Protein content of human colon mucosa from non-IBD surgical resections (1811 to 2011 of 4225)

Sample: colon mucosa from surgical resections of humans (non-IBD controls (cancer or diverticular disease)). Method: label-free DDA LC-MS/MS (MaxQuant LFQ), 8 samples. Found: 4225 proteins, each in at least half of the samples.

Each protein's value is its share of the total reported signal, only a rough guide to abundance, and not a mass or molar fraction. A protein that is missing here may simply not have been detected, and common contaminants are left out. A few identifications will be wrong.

symbol	description	share (ppm)	seen in
METAP2	Methionine aminopeptidase 2	46	8/8
TMED2	Transmembrane emp24 domain-containing protein 2	46	8/8
H6PD	GDH/6PGL endoplasmic bifunctional protein	46	8/8
SAE1	SUMO-activating enzyme subunit 1	46	8/8
BOLA2	BolA-like protein 2	46	7/8
SCGN	Secretagogin	46	8/8
ITGA5	Integrin alpha-5	46	8/8
RAB3GAP2	Rab3 GTPase-activating protein non-catalytic subunit	46	8/8
STX4	Syntaxin-4	46	8/8
SATB2	DNA-binding protein SATB2	46	8/8
XPO7	Exportin-7	46	8/8
ELMO1	Engulfment and cell motility protein 1	46	8/8
MYADM	Myeloid-associated differentiation marker	45	8/8
GNPDA1	Glucosamine-6-phosphate deaminase 1	45	8/8
TJP3	Tight junction protein ZO-3	45	8/8
TCERG1	Transcription elongation regulator 1	45	8/8
NAA15	N-alpha-acetyltransferase 15, NatA auxiliary subunit	45	8/8
FTH1	Ferritin heavy chain	45	8/8
NME3	Nucleoside diphosphate kinase 3	45	8/8
RAD50	DNA repair protein RAD50	45	8/8
MTDH	Protein LYRIC	45	8/8
GAK	Cyclin-G-associated kinase	45	8/8
ALDH1L2	Mitochondrial 10-formyltetrahydrofolate dehydrogenase	45	8/8
QPRT	Nicotinate-nucleotide pyrophosphorylase [carboxylating]	45	8/8
SDHC	Succinate dehydrogenase cytochrome b560 subunit, mitochondrial	45	8/8
TACC1	Transforming acidic coiled-coil-containing protein 1	45	8/8
HAGH	Hydroxyacylglutathione hydrolase, mitochondrial	45	8/8
ABHD10	Palmitoyl-protein thioesterase ABHD10, mitochondrial	45	8/8
SGPL1	Sphingosine-1-phosphate lyase 1	45	8/8
PURA	Transcriptional activator protein Pur-alpha	45	8/8
RAB21	Ras-related protein Rab-21	45	8/8
EFEMP1	EGF-containing fibulin-like extracellular matrix protein 1	45	8/8
NMT1	Glycylpeptide N-tetradecanoyltransferase 1	45	8/8
PAK1	Serine/threonine-protein kinase PAK 1	45	8/8
CPNE1	Copine-1	45	8/8
NMI	N-myc-interactor	45	8/8
GET3	ATPase GET3	44	8/8
COASY	Bifunctional coenzyme A synthase	44	8/8
PFAS	Phosphoribosylformylglycinamidine synthase	44	8/8
CLDN4	Claudin-4	44	8/8
FNDC3A	Fibronectin type-III domain-containing protein 3A	44	8/8
PTPN11	Tyrosine-protein phosphatase non-receptor type 11	44	8/8
MRPL49	Large ribosomal subunit protein mL49	44	8/8
SH3GL1	Endophilin-A2	44	8/8
NUP62	Nuclear pore glycoprotein p62	44	8/8
EIF2A	Eukaryotic translation initiation factor 2A	44	8/8
CPPED1	Serine/threonine-protein phosphatase CPPED1	44	8/8
CYP20A1	Cytochrome P450 20A1	44	8/8
DBT	Lipoamide acyltransferase component of branched-chain alpha-keto acid dehydrogenase complex, mitochondrial	44	8/8
RAD23A	UV excision repair protein RAD23 homolog A	44	8/8
SWAP70	Switch-associated protein 70	44	8/8
SUN2	SUN domain-containing protein 2	44	8/8
RBM4	RNA-binding protein 4	44	8/8
BZW2	eIF5-mimic protein 1	44	8/8
HMOX2	Heme oxygenase 2	44	8/8
GNA13	Guanine nucleotide-binding protein subunit alpha-13	44	8/8
ENTPD1	Ectonucleoside triphosphate diphosphohydrolase 1	44	8/8
LEMD2	LEM domain-containing protein 2	43	8/8
PDHX	Pyruvate dehydrogenase protein X component, mitochondrial	43	8/8
ANK3	Ankyrin-3	43	8/8
ME1	NADP-dependent malic enzyme	43	8/8
HNRNPDL	Heterogeneous nuclear ribonucleoprotein D-like	43	8/8
RAB35	Ras-related protein Rab-35	43	8/8
RCC1	Regulator of chromosome condensation	43	8/8
PPP5C	Serine/threonine-protein phosphatase 5	43	8/8
SNRPF	Small nuclear ribonucleoprotein F	43	5/8
SRPRA	Signal recognition particle receptor subunit alpha	43	8/8
SVIL	Supervillin	43	8/8
PRKAR2B	cAMP-dependent protein kinase type II-beta regulatory subunit	43	8/8
RPS6KA3	Ribosomal protein S6 kinase alpha-3	43	8/8
ATP6V1C1	V-type proton ATPase subunit C 1	43	8/8
GBF1	Golgi-specific brefeldin A-resistance guanine nucleotide exchange factor 1	43	8/8
TOP2B	DNA topoisomerase 2-beta	43	8/8
STK39	STE20/SPS1-related proline-alanine-rich protein kinase	43	8/8
STXBP3	Syntaxin-binding protein 3	43	8/8
SNTB2	Beta-2-syntrophin	43	8/8
TOMM20	Mitochondrial import receptor subunit TOM20 homolog	43	8/8
RABGAP1	Rab GTPase-activating protein 1	43	8/8
RFTN1	Raftlin	42	8/8
CYBB	NADPH oxidase 2	42	8/8
ACTL6A	Actin-like protein 6A	42	8/8
IGHV3-7/IGHV3-21/IGHV3-11	Immunoglobulin heavy variable 3-7	42	8/8
ENSP00000464732		42	8/8
CC2D1A	Coiled-coil and C2 domain-containing protein 1A	42	8/8
APPL2	DCC-interacting protein 13-beta	42	8/8
CLMN	Calmin	42	8/8
POLR2B	DNA-directed RNA polymerase II subunit RPB2	42	8/8
POF1B	Protein POF1B	42	8/8
LAMB2	Laminin subunit beta-2	42	8/8
SAR1A	Small COPII coat GTPase SAR1A	42	8/8
MIA3	Transport and Golgi organization protein 1 homolog	42	8/8
ZMPSTE24	CAAX prenyl protease 1 homolog	42	8/8
LSM6	U6 snRNA-associated Sm-like protein LSm6	42	8/8
SNX27	Sorting nexin-27	42	8/8
ORM1	Alpha-1-acid glycoprotein 1	42	8/8
PRPS2	Ribose-phosphate pyrophosphokinase 2	42	8/8
YBX3	Y-box-binding protein 3	42	8/8
SMU1	WD40 repeat-containing protein SMU1	42	8/8
ENSP00000414063		42	8/8
TSFM	Elongation factor Ts, mitochondrial	42	8/8
TXNDC12	Thioredoxin domain-containing protein 12	42	7/8
CSNK2B	Casein kinase II subunit beta	42	8/8
ENSP00000386458		42	8/8
NFKB1	Nuclear factor NF-kappa-B p105 subunit	41	8/8
EPS15	Epidermal growth factor receptor substrate 15	41	8/8
LSM3	U6 snRNA-associated Sm-like protein LSm3	41	7/8
AGRN	Agrin	41	8/8
PSMB5	Proteasome subunit beta type-5	41	8/8
ENSP00000301284		41	8/8
PON2	Serum paraoxonase/arylesterase 2	41	8/8
FNBP1	Formin-binding protein 1	41	8/8
AKAP9	A-kinase anchor protein 9	41	8/8
PLAA	Phospholipase A-2-activating protein	41	8/8
FBLIM1	Filamin-binding LIM protein 1	41	8/8
ESRP1	Epithelial splicing regulatory protein 1	41	8/8
MINK1	Misshapen-like kinase 1	41	8/8
PTCD3	Small ribosomal subunit protein mS39	41	8/8
ENSP00000382029		41	8/8
DUT	Deoxyuridine 5'-triphosphate nucleotidohydrolase, mitochondrial	41	8/8
UNC45A	Protein unc-45 homolog A	41	8/8
FMO5	Flavin-containing monooxygenase 5	41	8/8
TM9SF1	Transmembrane 9 superfamily member 1	41	8/8
WDFY1	WD repeat and FYVE domain-containing protein 1	41	8/8
DNAJA1	DnaJ homolog subfamily A member 1	41	8/8
GCC2	GRIP and coiled-coil domain-containing protein 2	41	8/8
SKIC3	Superkiller complex protein 3	41	8/8
HMGB3	High mobility group protein B3	41	7/8
GGT5	Glutathione hydrolase 5 proenzyme	40	8/8
COL12A1	Collagen alpha-1(XII) chain	40	8/8
ERLIN1	Erlin-1	40	8/8
PSMD14	26S proteasome non-ATPase regulatory subunit 14	40	8/8
MAP7	Ensconsin	40	8/8
SNCG	Gamma-synuclein	40	8/8
LDHD	Probable D-lactate dehydrogenase, mitochondrial	40	8/8
PDCD6	Programmed cell death protein 6	40	8/8
HDHD5	Haloacid dehalogenase-like hydrolase domain-containing 5	40	8/8
SPON1	Spondin-1	40	8/8
MRPS22	Small ribosomal subunit protein mS22	40	8/8
PFDN2	Prefoldin subunit 2	40	8/8
CD36	Platelet glycoprotein 4	40	8/8
STRBP	Spermatid perinuclear RNA-binding protein	40	8/8
PLD3	5'-3' exonuclease PLD3	40	8/8
MAN2B1	Lysosomal alpha-mannosidase	40	8/8
NEXN	Nexilin	40	8/8
PRXL2A	Peroxiredoxin-like 2A	40	8/8
NIPSNAP1	Protein NipSnap homolog 1	40	8/8
NDUFA12	NADH dehydrogenase [ubiquinone] 1 alpha subcomplex subunit 12	40	8/8
SEC63	Translocation protein SEC63 homolog	39	8/8
C7	Complement component C7	39	8/8
PLEKHA6	Pleckstrin homology domain-containing family A member 6	39	8/8
PRRC1	Protein PRRC1	39	8/8
PFKM	ATP-dependent 6-phosphofructokinase, muscle type	39	8/8
EMD	Emerin	39	8/8
RAB11FIP1	Rab11 family-interacting protein 1	39	8/8
LYZ	Lysozyme C	39	8/8
MTA2	Metastasis-associated protein MTA2	39	8/8
DCTN3	Dynactin subunit 3	39	8/8
REG4	Regenerating islet-derived protein 4	39	8/8
TMED5	Transmembrane emp24 domain-containing protein 5	39	8/8
LYN	Tyrosine-protein kinase Lyn	39	8/8
EIF1/EIF1B	Eukaryotic translation initiation factor 1	39	8/8
PRPSAP2	Phosphoribosyl pyrophosphate synthase-associated protein 2	39	8/8
NQO1	NAD(P)H dehydrogenase [quinone] 1	39	7/8
RECQL	ATP-dependent DNA helicase Q1	39	8/8
ARHGEF1	Rho guanine nucleotide exchange factor 1	39	8/8
C8A	Complement component C8 alpha chain	39	8/8
C1QA	Complement C1q subcomponent subunit A	39	7/8
IGF2BP2	Insulin-like growth factor 2 mRNA-binding protein 2	39	8/8
PBDC1	Protein PBDC1	39	8/8
NUP98	Nuclear pore complex protein Nup98-Nup96	39	8/8
VAC14	Protein VAC14 homolog	39	8/8
IGKV4-1	Immunoglobulin kappa variable 4-1	39	8/8
GBA1	Lysosomal acid glucosylceramidase	38	8/8
ENSP00000438615		38	8/8
COL15A1	Collagen alpha-1(XV) chain	38	8/8
FUBP3	Far upstream element-binding protein 3	38	8/8
ENSP00000475943		38	8/8
SELENOF	Selenoprotein F	38	8/8
UBA3	NEDD8-activating enzyme E1 catalytic subunit	38	8/8
EMC1	ER membrane protein complex subunit 1	38	8/8
MRPL15	Large ribosomal subunit protein uL15m	38	8/8
PTRHD1	Putative peptidyl-tRNA hydrolase PTRHD1	38	8/8
ENSP00000358062		38	8/8
NAP1L1	Nucleosome assembly protein 1-like 1	38	8/8
CPSF7	Cleavage and polyadenylation specificity factor subunit 7	38	8/8
AKAP1	A-kinase anchor protein 1, mitochondrial	38	8/8
ATP6V1G1	V-type proton ATPase subunit G 1	38	8/8
GRSF1	G-rich sequence factor 1	38	7/8
CHERP	Calcium homeostasis endoplasmic reticulum protein	38	8/8
SNX9	Sorting nexin-9	38	8/8
PAFAH1B3	Platelet-activating factor acetylhydrolase IB subunit alpha1	38	8/8
MCM4	DNA replication licensing factor MCM4	38	8/8
DDC	Aromatic-L-amino-acid decarboxylase	38	8/8
ENSP00000339889		38	8/8
SPTLC1	Serine palmitoyltransferase 1	37	8/8
LACTB	Serine beta-lactamase-like protein LACTB, mitochondrial	37	8/8
TP53I11	Tumor protein p53-inducible protein 11	37	8/8
MTAP	S-methyl-5'-thioadenosine phosphorylase	37	8/8
ERMP1	Endoplasmic reticulum metallopeptidase 1	37	8/8
BCKDHA	2-oxoisovalerate dehydrogenase subunit alpha, mitochondrial	37	8/8
SULT1A1	Sulfotransferase 1A1	37	8/8